**Protein content of postmortem human amygdala from non-demented older adults (1 to 285 of 1714)**

The amygdaloid complex was dissected from the left hemisphere of brains donated by elderly people with no clinical history or histopathological evidence of neurological disease, then frozen and extracted in a urea/thiourea buffer. These donors serve as the reference group in a study of early Alzheimer's disease stages (Braak I–II and III–IV). The amygdala is a limbic structure involved in emotion and memory that atrophies early in Alzheimer's disease.

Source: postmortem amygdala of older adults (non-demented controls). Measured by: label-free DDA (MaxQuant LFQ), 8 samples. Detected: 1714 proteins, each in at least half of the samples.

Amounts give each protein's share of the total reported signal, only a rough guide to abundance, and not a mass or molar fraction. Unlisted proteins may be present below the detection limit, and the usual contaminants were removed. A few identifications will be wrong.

• Hemoglobin subunit beta (HBB) [P68871]	2.7%
• Creatine kinase B-type (CKB) [P12277]	2.2%
• Myelin proteolipid protein (PLP1) [P60201]	1.9%
• Tubulin beta-4A chain (TUBB4A) [P04350]	1.8%
• Tubulin beta-2A chain (TUBB2A) [Q13885]	1.5%
• Peptidyl-prolyl cis-trans isomerase A (PPIA) [P62937]	1.3%
• Thymosin beta-4 (TMSB4X) [P62328]	1.2%
• Ubiquitin carboxyl-terminal hydrolase isozyme L1 (UCHL1) [P09936]	1.2%
• Alpha-enolase (ENO1) [P06733]	1%
• Guanine nucleotide-binding protein G(I)/G(S)/G(T) subunit beta-1 (GNB1) [P62873]	0.97%
• Tubulin alpha-4A chain (TUBA4A) [P68366]	0.94%
• Tubulin beta chain (TUBB) [P07437]	0.9%
• Tubulin beta-6 chain (TUBB6) [Q9BUF5]	0.89%
• Hemoglobin subunit alpha (HBA1) [P69905]	0.87%
• Calmodulin-3 (CALM3/CALM2/CALM1) [P0DP25]	0.86%
• Fructose-bisphosphate aldolase A (ALDOA) [P04075]	0.86%
• Actin, cytoplasmic 2 (ACTG1) [P63261]	0.78%
• 14-3-3 protein zeta/delta (YWHAZ) [P63104]	0.74%
• Malate dehydrogenase, mitochondrial (MDH2) [P40926]	0.74%
• ATP synthase F(1) complex subunit beta, mitochondrial (ATP5F1B) [P06576]	0.71%
• Macrophage migration inhibitory factor (MIF) [P14174]	0.68%
• Tubulin beta-3 chain (TUBB3) [Q13509]	0.63%
• ATP synthase F(1) complex subunit alpha, mitochondrial (ATP5F1A) [P25705]	0.62%
• Gamma-enolase (ENO2) [P09104]	0.62%
• Malate dehydrogenase, cytoplasmic (MDH1) [P40925]	0.6%
• Triosephosphate isomerase (TPI1) [P60174]	0.59%
• Protein S100-B (S100B) [P04271]	0.58%
• Phosphoglycerate kinase 1 (PGK1) [P00558]	0.57%
• L-lactate dehydrogenase B chain (LDHB) [P07195]	0.56%
• Thymosin beta-10 (TMSB10) [P63313]	0.56%
• Synapsin-2 (SYN2) [Q92777]	0.55%
• Non-selective voltage-gated ion channel VDAC1 (VDAC1) [P21796]	0.5%
• Synapsin-1 (SYN1) [P17600]	0.5%
• Tubulin beta-4B chain (TUBB4B) [P68371]	0.46%
• 14-3-3 protein epsilon (YWHAE) [P62258]	0.46%
• Cofilin-1 (CFL1) [P23528]	0.43%
• Albumin (ALB) [P02768]	0.43%
• Fructose-bisphosphate aldolase C (ALDOC) [P09972]	0.43%
• Myelin basic protein (MBP) [P02686]	0.42%
• Alpha-crystallin B chain (CRYAB) [P02511]	0.41%
• Glutamate dehydrogenase 1, mitochondrial (GLUD1/GLUD2) [P00367]	0.41%
• Heat shock cognate 71 kDa protein (HSPA8) [P11142]	0.41%
• Creatine kinase U-type, mitochondrial (CKMT1A) [P12532]	0.38%
• Tubulin polymerization-promoting protein (TPPP) [O94811]	0.38%
• Tenascin-R (TNR) [Q92752]	0.38%
• L-lactate dehydrogenase A chain (LDHA) [P00338]	0.37%
• Neurofilament light polypeptide (NEFL) [P07196]	0.37%
• Calcium/calmodulin-dependent protein kinase type II subunit alpha (CAMK2A) [Q9UQM7]	0.37%
• Rab GDP dissociation inhibitor alpha (GDI1) [P31150]	0.36%
• Versican core protein (VCAN) [P13611]	0.35%
• Peroxiredoxin-2 (PRDX2) [P32119]	0.35%
• Vimentin (VIM) [P08670]	0.34%
• 14-3-3 protein eta (YWHAH) [Q04917]	0.31%
• Neurofilament medium polypeptide (NEFM) [P07197]	0.31%
• Alpha-synuclein (SNCA) [P37840]	0.31%
• Brain acid soluble protein 1 (BASP1) [P80723]	0.31%
• Glutathione S-transferase P (GSTP1) [P09211]	0.3%
• Non-selective voltage-gated ion channel VDAC2 (VDAC2) [P45880]	0.3%
• V-type proton ATPase subunit B, brain isoform (ATP6V1B2) [P21281]	0.3%
• Peroxiredoxin-1 (PRDX1) [Q06830]	0.29%
• 2',3'-cyclic-nucleotide 3'-phosphodiesterase (CNP) [P09543]	0.29%
• 14-3-3 protein gamma (YWHAG) [P61981]	0.28%
• Septin-7 (SEPTIN7) [Q16181]	0.28%
• Phosphatidylethanolamine-binding protein 1 (PEBP1) [P30086]	0.27%
• Synaptophysin (SYP) [P08247]	0.27%
• Aspartate aminotransferase, cytoplasmic (GOT1) [P17174]	0.27%
• Alpha-adducin (ADD1) [P35611]	0.26%
• Putative elongation factor 1-alpha-like 3 (EEF1A1P5/EEF1A1) [Q5VTE0]	0.25%
• Clathrin heavy chain 1 (CLTC) [Q00610]	0.25%
• Cytochrome c oxidase subunit 5A, mitochondrial (COX5A) [P20674]	0.25%
• Aconitate hydratase, mitochondrial (ACO2) [Q99798]	0.25%
• Peroxiredoxin-5, mitochondrial (PRDX5) [P30044]	0.25%
• Heat shock protein HSP 90-alpha (HSP90AA1) [P07900]	0.24%
• Neuromodulin (GAP43) [P17677]	0.24%
• Histone H4 (H4C1) [P62805]	0.24%
• V-type proton ATPase catalytic subunit A (ATP6V1A) [P38606]	0.24%
• Stathmin (STMN1) [P16949]	0.23%
• 60 kDa heat shock protein, mitochondrial (HSPD1) [P10809]	0.23%
• Alpha-internexin (INA) [Q16352]	0.23%
• Glucose-6-phosphate isomerase (GPI) [P06744]	0.23%
• Hexokinase-1 (HK1) [P19367]	0.23%
• Excitatory amino acid transporter 1 (SLC1A3) [P43003]	0.23%
• Heat shock protein HSP 90-beta (HSP90AB1) [P08238]	0.23%
• Aspartate aminotransferase, mitochondrial (GOT2) [P00505]	0.22%
• Adenosine 5'-monophosphoramidase HINT1 (HINT1) [P49773]	0.22%
• Guanine nucleotide-binding protein G(I)/G(S)/G(T) subunit beta-2 (GNB2) [P62879]	0.21%
• Visinin-like protein 1 (VSNL1) [P62760]	0.21%
• Sodium/potassium-transporting ATPase subunit beta-1 (ATP1B1) [P05026]	0.21%
• Parkinson disease protein 7 (PARK7) [Q99497]	0.21%
• Carbonyl reductase [NADPH] 1 (CBR1) [P16152]	0.21%
• Dihydropyrimidinase-related protein 2 (DPYSL2) [Q16555]	0.21%
• Protein S100-A1 (S100A1) [P23297]	0.21%
• Protein-L-isoaspartate(D-aspartate) O-methyltransferase (PCMT1) [P22061]	0.2%
• Isocitrate dehydrogenase [NADP], mitochondrial (IDH2) [P48735]	0.2%
• N(G),N(G)-dimethylarginine dimethylaminohydrolase 1 (DDAH1) [O94760]	0.2%
• Neuronal membrane glycoprotein M6-a (GPM6A) [P51674]	0.2%
• Vesicle-fusing ATPase (NSF) [P46459]	0.2%
• Dihydropteridine reductase (QDPR) [P09417]	0.19%
• Neuronal membrane glycoprotein M6-b (GPM6B) [Q13491]	0.19%
• Peroxiredoxin-6 (PRDX6) [P30041]	0.19%
• Carbonic anhydrase 2 (CA2) [P00918]	0.18%
• Cytochrome c (CYCS) [P99999]	0.18%
• Fascin (FSCN1) [Q16658]	0.18%
• Spectrin beta chain, non-erythrocytic 1 (SPTBN1) [Q01082]	0.18%
• Elongation factor 1-alpha 2 (EEF1A2) [Q05639]	0.18%
• Annexin A6 (ANXA6) [P08133]	0.18%
• Rho GDP-dissociation inhibitor 1 (ARHGDIA) [P52565]	0.18%
• Vesicle-associated membrane protein 2 (VAMP2) [P63027]	0.18%
• Superoxide dismutase [Mn], mitochondrial (SOD2) [P04179]	0.18%
• Microtubule-associated protein 1B (MAP1B) [P46821]	0.18%
• CB1 cannabinoid receptor-interacting protein 1 (CNRIP1) [Q96F85]	0.17%
• ATP synthase peripheral stalk subunit OSCP, mitochondrial (ATP5PO) [P48047]	0.17%
• 10 kDa heat shock protein, mitochondrial (HSPE1) [P61604]	0.17%
• Transketolase (TKT) [P29401]	0.17%
• 14-3-3 protein theta (YWHAQ) [P27348]	0.17%
• Nucleoside diphosphate kinase B (NME2/NME1) [P22392]	0.16%
• Phosphoglycerate mutase 1 (PGAM1) [P18669]	0.16%
• Cathepsin D (CTSD) [P07339]	0.16%
• Thioredoxin-dependent peroxide reductase, mitochondrial (PRDX3) [P30048]	0.16%
• Citrate synthase, mitochondrial (CS) [O75390]	0.16%
• Synaptotagmin-1 (SYT1) [P21579]	0.16%
• Mitogen-activated protein kinase 1 (MAPK1) [P28482]	0.15%
• Ketimine reductase mu-crystallin (CRYM) [Q14894]	0.15%
• Protein kinase C and casein kinase substrate in neurons protein 1 (PACSIN1) [Q9BY11]	0.15%
• Neuronal-specific septin-3 (SEPTIN3) [Q9UH03]	0.15%
• Contactin-1 (CNTN1) [Q12860]	0.15%
• Complexin-2 (CPLX2) [Q6PUV4]	0.15%
• V-type proton ATPase subunit H (ATP6V1H) [Q9UI12]	0.15%
• Beta-soluble NSF attachment protein (NAPB) [Q9H115]	0.15%
• Heat shock protein beta-1 (HSPB1) [P04792]	0.15%
• ADP/ATP translocase 2 (SLC25A5) [P05141]	0.15%
• V-type proton ATPase subunit E 1 (ATP6V1E1) [P36543]	0.14%
• Galectin-1 (LGALS1) [P09382]	0.14%
• Cytochrome c oxidase subunit 7A2, mitochondrial (COX7A2) [P14406]	0.14%
• Cytochrome c oxidase subunit 6B1 (COX6B1) [P14854]	0.14%
• Profilin-1 (PFN1) [P07737]	0.14%
• Myosin light polypeptide 6 (MYL6) [P60660]	0.14%
• Coronin-1A (CORO1A) [P31146]	0.14%
• Guanine deaminase (GDA) [Q9Y2T3]	0.14%
• Ubiquitin-like modifier-activating enzyme 1 (UBA1) [P22314]	0.14%
• Microtubule-associated protein 1A (MAP1A) [P78559]	0.13%
• Sodium/potassium-transporting ATPase subunit alpha-3 (ATP1A3) [P13637]	0.13%
• Tubulin beta-2B chain (TUBB2B) [Q9BVA1]	0.13%
• Neural cell adhesion molecule 1 (NCAM1) [P13591]	0.13%
• Ankyrin-2 (ANK2) [Q01484]	0.13%
• Dynamin-1 (DNM1) [Q05193]	0.13%
• Calcyclin-binding protein (CACYBP) [Q9HB71]	0.13%
• Prohibitin 1 (PHB1) [P35232]	0.13%
• Serine/threonine-protein phosphatase 2A 65 kDa regulatory subunit A alpha isoform (PPP2R1A) [P30153]	0.13%
• Heat shock 70 kDa protein 12A (HSPA12A) [O43301]	0.12%
• 14-3-3 protein beta/alpha (YWHAB) [P31946]	0.12%
• Superoxide dismutase [Cu-Zn] (SOD1) [P00441]	0.12%
• NADH dehydrogenase [ubiquinone] 1 beta subcomplex subunit 10 (NDUFB10) [O96000]	0.12%
• V-type proton ATPase subunit d 1 (ATP6V0D1) [P61421]	0.12%
• Pyridoxal kinase (PDXK) [O00764]	0.12%
• Transgelin-3 (TAGLN3) [Q9UI15]	0.12%
• Astrocytic phosphoprotein PEA-15 (PEA15) [Q15121]	0.12%
• Septin-5 (SEPTIN5) [Q99719]	0.12%
• ATP synthase F(1) complex subunit gamma, mitochondrial (ATP5F1C) [P36542]	0.12%
• Microtubule-associated protein 2 (MAP2) [P11137]	0.12%
• Excitatory amino acid transporter 2 (SLC1A2) [P43004]	0.12%
• Microtubule-associated protein 1 light chain 3 alpha (MAP1LC3A) [Q9H492]	0.12%
• AP-2 complex subunit beta (AP2B1) [P63010]	0.12%
• Aldehyde dehydrogenase, mitochondrial (ALDH2) [P05091]	0.12%
• Hypoxanthine-guanine phosphoribosyltransferase (HPRT1) [P00492]	0.12%
• Lactoylglutathione lyase (GLO1) [Q04760]	0.12%
• Heat shock 70 kDa protein 1A (HSPA1A/HSPA1B) [P0DMV8]	0.12%
• Myc box-dependent-interacting protein 1 (BIN1) [O00499]	0.12%
• Beta-synuclein (SNCB) [Q16143]	0.12%
• V-type proton ATPase 116 kDa subunit a 1 (ATP6V0A1) [Q93050]	0.11%
• CD9 antigen (CD9) [P21926]	0.11%
• Glyceraldehyde-3-phosphate dehydrogenase (GAPDH) [P04406]	0.11%
• Endophilin-A1 (SH3GL2) [Q99962]	0.11%
• Neurocan core protein (NCAN) [O14594]	0.11%
• Spectrin alpha chain, non-erythrocytic 1 (SPTAN1) [Q13813]	0.11%
• Cytochrome c oxidase subunit 5B, mitochondrial (COX5B) [P10606]	0.11%
• Oligodendrocyte-myelin glycoprotein (OMG) [P23515]	0.11%
• Isocitrate dehydrogenase [NAD] subunit alpha, mitochondrial (IDH3A) [P50213]	0.11%
• Hemoglobin subunit delta (HBD) [P02042]	0.11%
• GTP-binding nuclear protein Ran (RAN) [P62826]	0.11%
• Prohibitin-2 (PHB2) [Q99623]	0.11%
• Adenylate kinase isoenzyme 1 (AK1) [P00568]	0.11%
• Glycogen phosphorylase, brain form (PYGB) [P11216]	0.11%
• Obg-like ATPase 1 (OLA1) [Q9NTK5]	0.11%
• Cytochrome c oxidase subunit 2 (MT-CO2) [P00403]	0.11%
• Destrin (DSTN) [P60981]	0.1%
• Acetyl-CoA acetyltransferase, mitochondrial (ACAT1) [P24752]	0.1%
• Endoplasmic reticulum chaperone BiP (HSPA5) [P11021]	0.1%
• Glutathione S-transferase Mu 3 (GSTM3) [P21266]	0.1%
• ATP synthase F(1) complex subunit delta, mitochondrial (ATP5F1D) [P30049]	0.1%
• SH3 domain-binding glutamic acid-rich-like protein 3 (SH3BGRL3) [Q9H299]	0.1%
• Cytochrome b-c1 complex subunit 2, mitochondrial (UQCRC2) [P22695]	0.1%
• ATP-dependent 6-phosphofructokinase, platelet type (PFKP) [Q01813]	0.1%
• Calcium/calmodulin-dependent protein kinase type II subunit beta (CAMK2B) [Q13554]	0.1%
• NADH dehydrogenase [ubiquinone] 1 alpha subcomplex subunit 10, mitochondrial (NDUFA10) [O95299]	0.1%
• Fatty acid-binding protein, heart (FABP3) [P05413]	0.1%
• Tubulin beta-8 chain (TUBB8/TUBB8B) [Q3ZCM7]	0.1%
• ATP synthase peripheral stalk subunit d, mitochondrial (ATP5PD) [O75947]	0.098%
• Alpha-centractin (ACTR1A) [P61163]	0.098%
• Clathrin coat assembly protein AP180 (SNAP91) [O60641]	0.097%
• T-complex protein 1 subunit beta (CCT2) [P78371]	0.096%
• Receptor-type tyrosine-protein phosphatase zeta (PTPRZ1) [P23471]	0.095%
• Immunoglobulin gamma-1 heavy chain (IGHG1) [P0DOX5]	0.094%
• Brevican core protein (BCAN) [Q96GW7]	0.093%
• Stress-70 protein, mitochondrial (HSPA9) [P38646]	0.093%
• Ras-related protein Rab-10 (RAB10) [P61026]	0.092%
• ATP synthase F(0) complex subunit g, mitochondrial (ATP5MG) [O75964]	0.092%
• Succinyl-CoA:3-ketoacid coenzyme A transferase 1, mitochondrial (OXCT1) [P55809]	0.091%
• Cytochrome b-c1 complex subunit 1, mitochondrial (UQCRC1) [P31930]	0.091%
• Cytochrome b-c1 complex subunit Rieske, mitochondrial (UQCRFS1/UQCRFS1P1) [P47985]	0.091%
• Cytochrome c oxidase subunit NDUFA4 (NDUFA4) [O00483]	0.091%
• Amine oxidase [flavin-containing] B (MAOB) [P27338]	0.09%
• ATP synthase F(0) complex subunit f, mitochondrial (ATP5MF) [P56134]	0.089%
• Puromycin-sensitive aminopeptidase (NPEPPS) [P55786]	0.089%
• F-box only protein 2 (FBXO2) [Q9UK22]	0.087%
• AP-2 complex subunit mu (AP2M1) [Q96CW1]	0.087%
• Gamma-synuclein (SNCG) [O76070]	0.086%
• 4-aminobutyrate aminotransferase, mitochondrial (ABAT) [P80404]	0.086%
• Alpha-actinin-1 (ACTN1) [P12814]	0.085%
• Rab GDP dissociation inhibitor beta (GDI2) [P50395]	0.084%
• D-3-phosphoglycerate dehydrogenase (PHGDH) [O43175]	0.083%
• Septin-11 (SEPTIN11) [Q9NVA2]	0.082%
• Tubulin polymerization-promoting protein family member 3 (TPPP3) [Q9BW30]	0.082%
• Septin-2 (SEPTIN2) [Q15019]	0.082%
• Amphiphysin (AMPH) [P49418]	0.082%
• V-type proton ATPase subunit G 2 (ATP6V1G2) [O95670]	0.082%
• Glutaminase kidney isoform, mitochondrial (GLS) [O94925]	0.081%
• Methylmalonate-semialdehyde/malonate-semialdehyde dehydrogenase [acylating], mitochondrial (ALDH6A1) [Q02252]	0.081%
• Succinate-semialdehyde dehydrogenase, mitochondrial (ALDH5A1) [P51649]	0.081%
• Glutathione S-transferase Mu 2 (GSTM2) [P28161]	0.08%
• T-complex protein 1 subunit delta (CCT4) [P50991]	0.079%
• WD repeat-containing protein 1 (WDR1) [O75083]	0.079%
• Synaptic vesicle glycoprotein 2A (SV2A) [Q7L0J3]	0.079%
• Hydroxyacyl-coenzyme A dehydrogenase, mitochondrial (HADH) [Q16836]	0.078%
• ATP synthase peripheral stalk subunit F6, mitochondrial (ATP5PF) [P18859]	0.078%
• ATP-dependent 6-phosphofructokinase, muscle type (PFKM) [P08237]	0.078%
• Synaptogyrin-3 (SYNGR3) [O43761]	0.078%
• Pyruvate dehydrogenase E1 component subunit beta, mitochondrial (PDHB) [P11177]	0.078%
• D-dopachrome decarboxylase (DDT/DDTL) [P30046]	0.077%
• Protein NipSnap homolog 1 (NIPSNAP1) [Q9BPW8]	0.077%
• Large ribosomal subunit protein P1 (RPLP1) [P05386]	0.077%
• Transitional endoplasmic reticulum ATPase (VCP) [P55072]	0.077%
• Microtubule-associated protein 1 light chain 3 beta (MAP1LC3B/MAP1LC3B2) [Q9GZQ8]	0.076%
• Ras-related protein Rab-3A (RAB3A) [P20336]	0.076%
• Apolipoprotein E (APOE) [P02649]	0.075%
• Pyruvate kinase PKM (PKM) [P14618]	0.075%
• Succinate dehydrogenase [ubiquinone] flavoprotein subunit, mitochondrial (SDHA) [P31040]	0.075%
• S-formylglutathione hydrolase (ESD) [P10768]	0.075%
• Heat shock 70 kDa protein 4 (HSPA4) [P34932]	0.074%
• Ubiquitin-conjugating enzyme E2 variant 2 (UBE2V2) [Q15819]	0.074%
• Cytochrome b-c1 complex subunit 7 (UQCRB) [P14927]	0.074%
• Syntaxin-1B (STX1B) [P61266]	0.074%
• Peptidyl-prolyl cis-trans isomerase FKBP1A (FKBP1A) [P62942]	0.073%
• Sodium/potassium-transporting ATPase subunit alpha-2 (ATP1A2) [P50993]	0.073%
• Solute carrier family 25 member 3 (SLC25A3) [Q00325]	0.072%
• Translationally-controlled tumor protein (TPT1) [P13693]	0.072%
• Calcium/calmodulin-dependent protein kinase type II subunit delta (CAMK2D) [Q13557]	0.072%
• Prostaglandin-H2 D-isomerase (PTGDS) [P41222]	0.072%
• ADP/ATP translocase 3 (SLC25A6) [P12236]	0.072%
• NAD-dependent protein deacetylase sirtuin-2 (SIRT2) [Q8IXJ6]	0.072%
• AP-2 complex subunit alpha-1 (AP2A1) [O95782]	0.071%
• Heterogeneous nuclear ribonucleoproteins A2/B1 (HNRNPA2B1) [P22626]	0.071%
• Tropomodulin-2 (TMOD2) [Q9NZR1]	0.071%
• Sodium/potassium-transporting ATPase subunit beta-2 (ATP1B2) [P14415]	0.07%
• NADH dehydrogenase [ubiquinone] iron-sulfur protein 8, mitochondrial (NDUFS8) [O00217]	0.07%
• ATP synthase peripheral stalk subunit b, mitochondrial (ATP5PB) [P24539]	0.07%
• Aldo-keto reductase family 1 member A1 (AKR1A1) [P14550]	0.07%
• Exportin-2 (CSE1L) [P55060]	0.069%
• 2-iminobutanoate/2-iminopropanoate deaminase (RIDA) [P52758]	0.069%
• Secernin-1 (SCRN1) [Q12765]	0.069%
• Cytosolic non-specific dipeptidase (CNDP2) [Q96KP4]	0.068%
• Neuronal cell adhesion molecule (NRCAM) [Q92823]	0.068%
• Protein disulfide-isomerase A3 (PDIA3) [P30101]	0.068%
• Platelet-activating factor acetylhydrolase IB subunit alpha2 (PAFAH1B2) [P68402]	0.068%
• Beta-adducin (ADD2) [P35612]	0.067%
• Adenylyl cyclase-associated protein 2 (CAP2) [P40123]	0.067%
• Enoyl-CoA hydratase, mitochondrial (ECHS1) [P30084]	0.067%
• 4-trimethylaminobutyraldehyde dehydrogenase (ALDH9A1) [P49189]	0.066%
• cAMP-dependent protein kinase type II-beta regulatory subunit (PRKAR2B) [P31323]	0.065%
• ADP/ATP translocase 1 (SLC25A4) [P12235]	0.065%
• Peptidyl-prolyl cis-trans isomerase NIMA-interacting 1 (PIN1) [Q13526]	0.065%
• Dihydropyrimidinase-related protein 5 (DPYSL5) [Q9BPU6]	0.065%
• NADH-ubiquinone oxidoreductase 75 kDa subunit, mitochondrial (NDUFS1) [P28331]	0.064%
• NADH dehydrogenase [ubiquinone] 1 alpha subcomplex subunit 13 (NDUFA13) [Q9P0J0]	0.064%
• Dihydrolipoyl dehydrogenase, mitochondrial (DLD) [P09622]	0.063%

The most abundant proteins are typical of brain tissue: myelin components (PLP1, MBP), neuronal markers (UCHL1, ENO2, TUBB3, NEFL, synapsins, CAMK2A), astrocyte-enriched proteins (S100B, ALDOC, GLUD1) and the brain creatine kinase CKB. Tenascin-R and versican, both core parts of the brain extracellular matrix, also rank high. Hemoglobin chains and albumin near the top come from blood left in the postmortem tissue.